**Protein changes in human iPSC-derived RPE 12 hours after enzymatic dissociation (rows 1–280 of 1400)**

Mature human iPSC-derived retinal pigment epithelium monolayers were broken into single cells with a proteolytic and collagenolytic enzyme mix, replated on Matrigel and harvested 12 hours later. They were compared with undissociated monolayers. Loss of cell–cell and cell–matrix contacts in this model triggers epithelial-to-mesenchymal transition, in which RPE cells lose pigmentation and epithelial features and become spindle-shaped.

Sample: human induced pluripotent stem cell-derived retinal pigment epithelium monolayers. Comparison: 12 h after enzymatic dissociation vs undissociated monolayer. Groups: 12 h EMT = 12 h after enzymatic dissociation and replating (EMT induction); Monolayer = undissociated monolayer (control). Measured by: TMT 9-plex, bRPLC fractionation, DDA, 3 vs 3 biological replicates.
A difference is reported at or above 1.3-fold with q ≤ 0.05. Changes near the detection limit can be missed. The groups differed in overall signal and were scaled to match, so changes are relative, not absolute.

Of 7121 proteins compared, 706 were higher and 694 lower in “12 h EMT” than in “Monolayer”.

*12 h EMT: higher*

| Gene | Fold | Consistent replicates |
| --- | --- | --- |
| FOSL1 | 10x | 3/3 |
| JUNB | 7.3x | 3/3 |
| MICAL2 | 4.8x | 3/3 |
| ERRFI1 | 4.2x | 3/3 |
| TUFT1 | 3.8x | 3/3 |
| HKDC1 | 3.7x | 3/3 |
| SLC1A5 | 3.6x | 3/3 |
| F13A1 | 3.6x | 3/3 |
| PLAU | 3.5x | 3/3 |
| SLC4A7 | 3.3x | 3/3 |
| UAP1 | 3.3x | 3/3 |
| DKK1 | 3.1x | 3/3 |
| MAFF | 3.1x | 3/3 |
| DDX21 | 2.9x | 3/3 |
| CCN1 | 2.9x | 3/3 |
| IL13RA2 | 2.9x | 3/3 |
| VGF | 2.9x | 3/3 |
| RND3 | 2.8x | 3/3 |
| SAMD4A | 2.7x | 3/3 |
| ZNHIT6 | 2.7x | 3/3 |
| S100A2 | 2.7x | 3/3 |
| JUN | 2.6x | 3/3 |
| NAF1 | 2.6x | 3/3 |
| PLAUR | 2.6x | 3/3 |
| FAM83G | 2.6x | 3/3 |
| FOSL2 | 2.6x | 3/3 |
| EPHA2 | 2.6x | 3/3 |
| GPATCH4 | 2.5x | 3/3 |
| IRAK2 | 2.5x | 3/3 |
| S100A16 | 2.5x | 3/3 |
| WDR17 | 2.5x | 3/3 |
| SOX3 | 2.4x | 3/3 |
| AKAP12 | 2.4x | 3/3 |
| SFN | 2.4x | 3/3 |
| SERPINB2 | 2.4x | 3/3 |
| ZFP36L1 | 2.4x | 3/3 |
| SQSTM1 | 2.4x | 3/3 |
| MAP2K3 | 2.3x | 3/3 |
| HDAC7 | 2.3x | 3/3 |
| MKLN1 | 2.3x | 3/3 |
| CCDC86 | 2.3x | 3/3 |
| ABHD2 | 2.2x | 3/3 |
| WEE1 | 2.2x | 3/3 |
| NOP53 | 2.2x | 3/3 |
| ITPKC | 2.2x | 3/3 |
| TNFRSF12A | 2.2x | 3/3 |
| POLE4 | 2.2x | 3/3 |
| GJC1 | 2.1x | 3/3 |
| SERPINE1 | 2.1x | 3/3 |
| CCN2 | 2.1x | 3/3 |
| GNL2 | 2.1x | 3/3 |
| UCK2 | 2.1x | 3/3 |
| FABP4 | 2x | 3/3 |
| GIMAP8 | 2x | 3/3 |
| TPT1 | 2x | 3/3 |
| CHAF1A | 2x | 3/3 |
| PNO1 | 2x | 3/3 |
| FSTL3 | 2x | 3/3 |
| ITGA5 | 2x | 3/3 |
| FLNC | 2x | 3/3 |
| ANXA1 | 2x | 3/3 |
| ARHGAP33 | 2x | 3/3 |
| UBE2J1 | 2x | 3/3 |
| LDLR | 2x | 3/3 |
| LAYN | 2x | 3/3 |
| TAGLN2 | 2x | 3/3 |
| PROSER2 | 2x | 3/3 |
| ACSL4 | 2x | 3/3 |
| NOLC1 | 2x | 3/3 |
| SH2D5 | 1.9x | 3/3 |
| MTHFD2L | 1.9x | 3/3 |
| AMOTL2 | 1.9x | 3/3 |
| BTF3 | 1.9x | 3/3 |
| SPTY2D1 | 1.9x | 3/3 |
| NID1 | 1.9x | 3/3 |
| NOP16 | 1.9x | 3/3 |
| PIP5K1A | 1.9x | 3/3 |
| OGFOD1 | 1.9x | 3/3 |
| PANK3 | 1.9x | 3/3 |
| LMCD1 | 1.9x | 3/3 |
| BCL9L | 1.9x | 3/3 |
| VSIR | 1.9x | 3/3 |
| JAK1 | 1.9x | 3/3 |
| LTV1 | 1.9x | 3/3 |
| KPNA4 | 1.9x | 3/3 |
| ETS1 | 1.9x | 3/3 |
| CNN3 | 1.9x | 3/3 |
| CHEK1 | 1.9x | 3/3 |
| KPNA2 | 1.9x | 3/3 |
| EIF1AD | 1.9x | 3/3 |
| CEBPG | 1.8x | 3/3 |
| RBM38/RBM24 | 1.8x | 3/3 |
| NIFK | 1.8x | 3/3 |
| YBX3 | 1.8x | 3/3 |
| PPP2R1B | 1.8x | 3/3 |
| LRRFIP1 | 1.8x | 3/3 |
| NCEH1 | 1.8x | 3/3 |
| GNPTG | 1.8x | 3/3 |
| NIP7 | 1.8x | 3/3 |
| FAM32A | 1.8x | 3/3 |
| FHL2 | 1.8x | 3/3 |
| CD44 | 1.8x | 3/3 |
| FGFR1 | 1.8x | 3/3 |
| BZW1 | 1.8x | 3/3 |
| EEF2 | 1.8x | 3/3 |
| SLX9 | 1.8x | 3/3 |
| GTF2H2C/GTF2H2 | 1.8x | 3/3 |
| MED13L | 1.8x | 3/3 |
| UTP14A | 1.8x | 3/3 |
| CCND1 | 1.8x | 3/3 |
| TFB2M | 1.8x | 3/3 |
| FNDC1 | 1.8x | 3/3 |
| UPP1 | 1.8x | 3/3 |
| HMGCS1 | 1.8x | 3/3 |
| CUSTOS | 1.8x | 3/3 |
| TIMP1 | 1.8x | 3/3 |
| ISG20L2 | 1.8x | 3/3 |
| PDCD2 | 1.8x | 3/3 |
| DNMT1 | 1.8x | 3/3 |
| RSL1D1 | 1.8x | 3/3 |
| GEM | 1.8x | 3/3 |
| TBC1D2 | 1.8x | 3/3 |
| DAB2 | 1.8x | 3/3 |
| HAT1 | 1.8x | 3/3 |
| BAZ1A | 1.8x | 3/3 |
| WDR12 | 1.8x | 3/3 |
| GPAT3 | 1.7x | 3/3 |
| PENK | 1.7x | 3/3 |
| ABCF2 | 1.7x | 3/3 |
| GTPBP4 | 1.7x | 3/3 |
| UBE2H | 1.7x | 3/3 |
| RRP15 | 1.7x | 3/3 |
| CDKN1A | 1.7x | 3/3 |
| SLC39A14 | 1.7x | 3/3 |
| WDR46 | 1.7x | 3/3 |
| PANX1 | 1.7x | 3/3 |
| METTL1 | 1.7x | 3/3 |
| TGM2 | 1.7x | 3/3 |
| JUND | 1.7x | 3/3 |
| PNP | 1.7x | 3/3 |

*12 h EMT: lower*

| Gene | Fold | Consistent replicates |
| --- | --- | --- |
| FRMPD3 | 9.6x | 3/3 |
| TRMT44 | 7.3x | 3/3 |
| PXYLP1 | 6.5x | 3/3 |
| FBLN5 | 6.4x | 3/3 |
| SYTL4 | 5.9x | 3/3 |
| ELN | 5.4x | 3/3 |
| NPNT | 4.9x | 3/3 |
| FBLN2 | 4.8x | 3/3 |
| SCUBE3 | 4.8x | 3/3 |
| EFEMP2 | 4.8x | 3/3 |
| SNED1 | 4.7x | 3/3 |
| FREM2 | 4.6x | 3/3 |
| ANKRD26 | 4.6x | 3/3 |
| EFEMP1 | 4.6x | 3/3 |
| IGFBP5 | 4.5x | 3/3 |
| CLU | 4.4x | 3/3 |
| SOX9 | 4.4x | 3/3 |
| MRPL42 | 4.1x | 3/3 |
| SMOC2 | 4x | 3/3 |
| TFPI2 | 4x | 3/3 |
| ZNF304/ZNF134 | 3.8x | 3/3 |
| SERPINE3 | 3.8x | 3/3 |
| CLDN10 | 3.7x | 3/3 |
| LTBP1 | 3.7x | 3/3 |
| GFRA2 | 3.7x | 3/3 |
| GAS1 | 3.7x | 3/3 |
| LIPG | 3.6x | 3/3 |
| CSPG5 | 3.6x | 3/3 |
| ADAMTSL3 | 3.5x | 3/3 |
| SEMA4D | 3.5x | 3/3 |
| TGFBR2 | 3.5x | 3/3 |
| FBN1 | 3.5x | 3/3 |
| SOSTDC1 | 3.4x | 3/3 |
| ITIH5 | 3.4x | 3/3 |
| SFRP5 | 3.4x | 3/3 |
| RNASE4 | 3.4x | 3/3 |
| PTN | 3.4x | 3/3 |
| NOG | 3.4x | 3/3 |
| MOG | 3.3x | 3/3 |
| ADAMTSL4 | 3.3x | 3/3 |
| ANGPTL2 | 3.3x | 3/3 |
| APOE | 3.3x | 3/3 |
| CXCL12 | 3.3x | 3/3 |
| FBN2 | 3.3x | 3/3 |
| TIMP3 | 3.3x | 3/3 |
| CNMD | 3.3x | 3/3 |
| PLTP | 3.3x | 3/3 |
| DAPL1 | 3.2x | 3/3 |
| LTBP4 | 3.2x | 3/3 |
| MMP2 | 3.2x | 3/3 |
| WFIKKN2 | 3.2x | 3/3 |
| CLSTN1 | 3.2x | 3/3 |
| PRELP | 3.2x | 3/3 |
| PDGFC | 3.2x | 3/3 |
| SULF1 | 3.1x | 3/3 |
| CRISPLD1 | 3.1x | 3/3 |
| SLC23A2 | 3x | 3/3 |
| SRPX | 3x | 3/3 |
| FRZB | 3x | 3/3 |
| PCOLCE2 | 3x | 3/3 |
| ARHGAP42 | 3x | 3/3 |
| CPXM2 | 3x | 3/3 |
| EMILIN3 | 3x | 3/3 |
| HTRA1 | 3x | 3/3 |
| PDCD4 | 2.9x | 3/3 |
| CPZ | 2.9x | 3/3 |
| OTX2 | 2.9x | 3/3 |
| SDC3 | 2.8x | 3/3 |
| COL18A1 | 2.8x | 3/3 |
| KIF20B | 2.8x | 3/3 |
| TMEM59 | 2.8x | 3/3 |
| PODNL1 | 2.8x | 3/3 |
| SEMA3F | 2.8x | 3/3 |
| MFAP2 | 2.7x | 3/3 |
| RC3H2 | 2.7x | 3/3 |
| MDK | 2.7x | 3/3 |
| CNTRL | 2.7x | 3/3 |
| MFAP4 | 2.7x | 3/3 |
| TNNT3 | 2.7x | 3/3 |
| SEMA3D | 2.7x | 3/3 |
| MATN2 | 2.7x | 3/3 |
| RARRES2 | 2.7x | 3/3 |
| LPL | 2.7x | 3/3 |
| BMP7/BMP5 | 2.7x | 3/3 |
| SOX10 | 2.7x | 3/3 |
| LTBP3 | 2.7x | 3/3 |
| COL1A2 | 2.6x | 3/3 |
| DGKG | 2.6x | 3/3 |
| B3GNT9 | 2.6x | 3/3 |
| WNT5A | 2.6x | 3/3 |
| C1S | 2.6x | 3/3 |
| CDH1 | 2.6x | 3/3 |
| LRRC4B/LRRC4C | 2.6x | 3/3 |
| SESN3 | 2.6x | 3/3 |
| SERPINF1 | 2.6x | 3/3 |
| LTBP2 | 2.5x | 3/3 |
| NID2 | 2.5x | 3/3 |
| FAM234A | 2.5x | 3/3 |
| PLXNB3 | 2.5x | 3/3 |
| LOXL1 | 2.5x | 3/3 |
| SOX6 | 2.5x | 3/3 |
| RP2 | 2.5x | 3/3 |
| HSPG2 | 2.5x | 3/3 |
| MXRA5 | 2.5x | 3/3 |
| SPOCK3 | 2.5x | 3/3 |
| SMOC1 | 2.5x | 3/3 |
| C1R | 2.4x | 3/3 |
| CHRNA3 | 2.4x | 3/3 |
| BMP2 | 2.4x | 3/3 |
| SEMA3A | 2.4x | 3/3 |
| CHADL | 2.4x | 3/3 |
| GFAP | 2.4x | 3/3 |
| LRRC17 | 2.4x | 3/3 |
| DDX55 | 2.4x | 3/3 |
| PCMTD2 | 2.4x | 3/3 |
| AGRN | 2.4x | 3/3 |
| SLC6A13 | 2.4x | 3/3 |
| MYH8 | 2.4x | 3/3 |
| LY75/CD302 | 2.4x | 3/3 |
| PRNP | 2.3x | 3/3 |
| PTGDS | 2.3x | 3/3 |
| SPAST | 2.3x | 3/3 |
| C4B | 2.3x | 3/3 |
| METRNL | 2.3x | 3/3 |
| SLC39A12 | 2.3x | 3/3 |
| SGCE | 2.3x | 3/3 |
| PDGFD | 2.3x | 3/3 |
| DNAH17 | 2.3x | 3/3 |
| PLD5 | 2.3x | 3/3 |
| CLTRN | 2.3x | 3/3 |
| PRUNE2 | 2.3x | 3/3 |
| LAMA5 | 2.3x | 3/3 |
| HS3ST3B1/HS3ST3A1 | 2.2x | 3/3 |
| CNTN1 | 2.2x | 3/3 |
| CKM | 2.2x | 3/3 |
| MYH3 | 2.2x | 3/3 |
| PCSK5 | 2.2x | 3/3 |
| CPE | 2.2x | 3/3 |
| GPC6 | 2.2x | 3/3 |
| KDM4C | 2.2x | 3/3 |

The strongest increases are in the immediate-early AP-1 transcription factors FOSL1 and JUNB, with JUN, FOSL2, MAFF, CCN1 and the urokinase system (PLAU, PLAUR) also up. Many extracellular matrix proteins, including fibulins, elastin, nephronectin and SMOC2, fall together with SOX9. The control monolayers had been depositing matrix for months, whereas the dissociated cells had only just been replated, so part of the matrix loss reflects this difference.